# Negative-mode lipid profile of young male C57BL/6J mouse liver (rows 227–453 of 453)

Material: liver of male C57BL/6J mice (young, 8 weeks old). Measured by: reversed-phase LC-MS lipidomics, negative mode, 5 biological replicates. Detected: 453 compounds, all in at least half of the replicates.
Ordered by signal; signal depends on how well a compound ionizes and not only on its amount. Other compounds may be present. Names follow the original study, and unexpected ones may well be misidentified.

| Rank | Molecule | Detected in |
| --- | --- | --- |
| 227 | MLCL 56:7 | 5/5 |
| 228 | MLCL 54:4 | 5/5 |
| 229 | Cer with a 26:0 acyl chain | 5/5 |
| 230 | Cer with a 24:3 acyl chain | 5/5 |
| 231 | HexCer with a 25:0 acyl chain | 5/5 |
| 232 | PE 35:3 | 5/5 |
| 233 | LPG 18:2 | 5/5 |
| 234 | MLCL 54:5 | 5/5 |
| 235 | LPI 18:1 | 5/5 |
| 236 | PA 36:4 | 5/5 |
| 237 | PA 36:2 | 5/5 |
| 238 | PS 42:0 | 5/5 |
| 239 | LPG 18:1 | 5/5 |
| 240 | PI 40:7 | 5/5 |
| 241 | PG 40:5 | 5/5 |
| 242 | Cer 18:0;O3/25:1 | 5/5 |
| 243 | PE 42:4 | 5/5 |
| 244 | LPS 20:4 | 5/5 |
| 245 | GM3 24:1 | 5/5 |
| 246 | PE 33:2 | 5/5 |
| 247 | LPI 18:2 | 5/5 |
| 248 | PE 44:12 | 5/5 |
| 249 | PE 40:2 | 5/5 |
| 250 | PE 40:3 | 5/5 |
| 251 | PS 42:10 | 5/5 |
| 252 | FA 20:1 | 5/5 |
| 253 | Cer with a 23:2 acyl chain | 5/5 |
| 254 | deoxyCer 24:0 | 5/5 |
| 255 | SHexCer 22:0 | 5/5 |
| 256 | PE O-39:7 | 5/5 |
| 257 | PE O-39:5 | 5/5 |
| 258 | PE O-36:7 | 5/5 |
| 259 | MLCL 58:10 | 5/5 |
| 260 | PA 40:6 | 5/5 |
| 261 | PI 38:1 | 5/5 |
| 262 | FA 14:0 | 5/5 |
| 263 | PE 34:5 | 5/5 |
| 264 | LPE 22:5 | 5/5 |
| 265 | PS 42:11 | 5/5 |
| 266 | GM3 22:0 | 5/5 |
| 267 | PE 37:1 | 5/5 |
| 268 | MLCL 56:8 | 5/5 |
| 269 | Cer with a 20:1 acyl chain | 5/5 |
| 270 | Cer with a 19:0 acyl chain | 5/5 |
| 271 | PG 35:1 | 5/5 |
| 272 | CL 66:3 | 5/5 |
| 273 | LPE O-18:1 | 5/5 |
| 274 | PE 32:0 | 5/5 |
| 275 | SHexCer 18:0 | 5/5 |
| 276 | PS 38:7 | 5/5 |
| 277 | LPE O-18:2 | 5/5 |
| 278 | PG 38:8 | 5/5 |
| 279 | Cer with a 25:2 acyl chain | 5/5 |
| 280 | MLCL 52:3 | 5/5 |
| 281 | PE 42:11 | 5/5 |
| 282 | PS 44:1 | 5/5 |
| 283 | PE 32:2 | 5/5 |
| 284 | PA 34:3 | 5/5 |
| 285 | SHexCer 24:1 | 5/5 |
| 286 | PE O-40:2 | 5/5 |
| 287 | LPE O-16:1 | 5/5 |
| 288 | Cer with a 16:1 acyl chain | 5/5 |
| 289 | PE 34:4 | 5/5 |
| 290 | PI 34:4 | 5/5 |
| 291 | Cer 18:0;O3/22:1 | 5/5 |
| 292 | deoxyDHCer 24:0 | 5/5 |
| 293 | CL 71:5 | 5/5 |
| 294 | deoxyDHCer 22:0 | 5/5 |
| 295 | PE 42:9 | 5/5 |
| 296 | FA 20:3 | 5/5 |
| 297 | PE O-42:8 | 5/5 |
| 298 | LPE 17:0 | 5/5 |
| 299 | CerP 24:1 | 5/5 |
| 300 | LPI 20:3 | 5/5 |
| 301 | PE O-38:8 | 5/5 |
| 302 | HexCer with a 24:2 acyl chain | 5/5 |
| 303 | PE 37:3 | 5/5 |
| 304 | Cer with a 26:2 acyl chain | 5/5 |
| 305 | MLCL 52:4 | 5/5 |
| 306 | PE 39:3 | 5/5 |
| 307 | PS 34:0 | 5/5 |
| 308 | PE 36:7 | 5/5 |
| 309 | LPE 16:1 | 5/5 |
| 310 | Cer 18:0;O3/26:2 | 5/5 |
| 311 | LPE O-20:0 | 5/5 |
| 312 | PE O-37:7 | 5/5 |
| 313 | HexCer with a 23:1 acyl chain | 5/5 |
| 314 | deoxyDHCer 20:0 | 5/5 |
| 315 | Cer with a 21:1 acyl chain | 5/5 |
| 316 | LPI 22:6 | 5/5 |
| 317 | FA 17:0 | 5/5 |
| 318 | PE O-40:9 | 5/5 |
| 319 | Cer 18:0;O3/25:0 | 5/5 |
| 320 | Cer 18:0;O3/26:1 | 5/5 |
| 321 | HexCer with a 21:0 acyl chain | 5/5 |
| 322 | PE O-37:5 | 5/5 |
| 323 | LPE 20:1 | 5/5 |
| 324 | HexCer with a 20:0 acyl chain | 5/5 |
| 325 | GD1 16:0 | 5/5 |
| 326 | PE O-40:3 | 5/5 |
| 327 | PE 34:0 | 5/5 |
| 328 | DHCer 18:0 | 5/5 |
| 329 | PI 40:8 | 5/5 |
| 330 | FA 22:0 | 5/5 |
| 331 | LPA 16:0 | 5/5 |
| 332 | HexCer 24:1;O | 5/5 |
| 333 | Phytoceramide 26:1 | 5/5 |
| 334 | PG 36:6 | 5/5 |
| 335 | deoxyDHCer 23:0 | 5/5 |
| 336 | PS 44:2 | 5/5 |
| 337 | LPS 24:2 | 5/5 |
| 338 | Cer with a 15:0 acyl chain | 5/5 |
| 339 | FA 20:2 | 5/5 |
| 340 | PE 42:2 | 5/5 |
| 341 | FA 16:2 | 5/5 |
| 342 | PE 40:1 | 5/5 |
| 343 | PS 44:0 | 5/5 |
| 344 | LPE O-20:1 | 5/5 |
| 345 | HexCer with a 25:1 acyl chain | 5/5 |
| 346 | FA 14:1 | 5/5 |
| 347 | Cer with a 22:2 acyl chain | 5/5 |
| 348 | CL 73:6 | 5/5 |
| 349 | LPS 16:0 | 5/5 |
| 350 | DHCer 16:0 | 5/5 |
| 351 | HexCer with a 26:0 acyl chain | 5/5 |
| 352 | PE 36:0 | 5/5 |
| 353 | HexCer with a 22:1 acyl chain | 5/5 |
| 354 | PE 44:5 | 5/5 |
| 355 | SHexCer 16:1 | 5/5 |
| 356 | PE 44:4 | 5/5 |
| 357 | Cer with a 14:0 acyl chain | 5/5 |
| 358 | LPE 20:3 | 5/5 |
| 359 | HexCer 25:0;O | 5/5 |
| 360 | PG 32:1 | 5/5 |
| 361 | HexCer 20:0;O | 5/5 |
| 362 | S1P | 5/5 |
| 363 | FA 17:1 | 5/5 |
| 364 | PE 42:1 | 5/5 |
| 365 | LPG 16:0 | 5/5 |
| 366 | PE O-32:1 | 5/5 |
| 367 | FA 20:0 | 5/5 |
| 368 | deoxyCer 22:0 | 5/5 |
| 369 | PE O-35:2 | 5/5 |
| 370 | PI 40:9 | 5/5 |
| 371 | PA 36:5 | 5/5 |
| 372 | deoxyCer 24:1 | 5/5 |
| 373 | PE O-34:1 | 5/5 |
| 374 | LPE 18:3 | 5/5 |
| 375 | GD1 22:0 | 5/5 |
| 376 | PS 34:3 | 5/5 |
| 377 | PA 32:2 | 5/5 |
| 378 | LPA 18:1 | 5/5 |
| 379 | PE 44:7 | 5/5 |
| 380 | FA 22:4 | 5/5 |
| 381 | PG 34:4 | 5/5 |
| 382 | FA 14:2 | 5/5 |
| 383 | PA 30:2 | 5/5 |
| 384 | GD1 20:0 | 5/5 |
| 385 | LPS 18:1 | 5/5 |
| 386 | LPG 18:0 | 5/5 |
| 387 | LPS 28:2 | 5/5 |
| 388 | PG 40:3 | 5/5 |
| 389 | LPS 26:0 | 5/5 |
| 390 | FA 18:1;O | 5/5 |
| 391 | DHC 24:0 | 5/5 |
| 392 | HexCer 26:0;O | 5/5 |
| 393 | PE 33:1 | 5/5 |
| 394 | LPE 20:2 | 5/5 |
| 395 | SHexCer 21:0 | 4/5 |
| 396 | PA 34:4 | 5/5 |
| 397 | LPS 18:2 | 5/5 |
| 398 | LPS 20:5 | 5/5 |
| 399 | LPE 22:4 | 5/5 |
| 400 | LPE 19:0 | 5/5 |
| 401 | PG 32:2 | 5/5 |
| 402 | HexCer 25:1;O | 5/5 |
| 403 | GD1 24:2 | 5/5 |
| 404 | PA 32:3 | 5/5 |
| 405 | FA 24:0 | 5/5 |
| 406 | FA 24:5 | 5/5 |
| 407 | PE O-37:2 | 5/5 |
| 408 | FA 24:6 | 5/5 |
| 409 | PI 32:2 | 5/5 |
| 410 | PE 39:1 | 5/5 |
| 411 | PE 35:1 | 5/5 |
| 412 | LPG 22:5 | 5/5 |
| 413 | LPG 16:1 | 5/5 |
| 414 | GD1-NeuGc 18:0 | 5/5 |
| 415 | LPS 28:1 | 5/5 |
| 416 | PE 39:8 | 5/5 |
| 417 | PS 34:1 | 5/5 |
| 418 | LPE 19:1 | 5/5 |
| 419 | PG 34:5 | 5/5 |
| 420 | PS 36:6 | 5/5 |
| 421 | DHC 19:0 | 5/5 |
| 422 | PA 40:4 | 5/5 |
| 423 | deoxyDHCer 21:0 | 5/5 |
| 424 | LPS 20:3 | 5/5 |
| 425 | LPE 20:0 | 5/5 |
| 426 | LPE 17:1 | 5/5 |
| 427 | LPE 15:0 | 5/5 |
| 428 | LPE 22:1 | 5/5 |
| 429 | FA 22:1 | 3/5 |
| 430 | GD1 18:0 | 5/5 |
| 431 | LPS 19:0 | 5/5 |
| 432 | LPS 22:5 | 5/5 |
| 433 | LPE O-22:2 | 5/5 |
| 434 | PA 38:1 | 5/5 |
| 435 | LPE O-17:1 | 5/5 |
| 436 | LPA 16:1 | 5/5 |
| 437 | LPS 26:1 | 5/5 |
| 438 | LPE O-20:2 | 5/5 |
| 439 | FA 22:6;O | 5/5 |
| 440 | FA 22:3 | 5/5 |
| 441 | LPE O-18:3 | 5/5 |
| 442 | PA 38:2 | 5/5 |
| 443 | SHexCer 25:2 | 5/5 |
| 444 | LPS 22:4 | 5/5 |
| 445 | PA 28:1 | 5/5 |
| 446 | SHexCer 23:2 | 5/5 |
| 447 | PA 32:4 | 4/5 |
| 448 | FA 24:4 | 5/5 |
| 449 | GM3-NeuGc 15:0 | 3/5 |
| 450 | LPE O-19:0 | 5/5 |
| 451 | GD1 19:0 | 4/5 |
| 452 | GD1 17:0 | 4/5 |
| 453 | LPA 20:4 | 5/5 |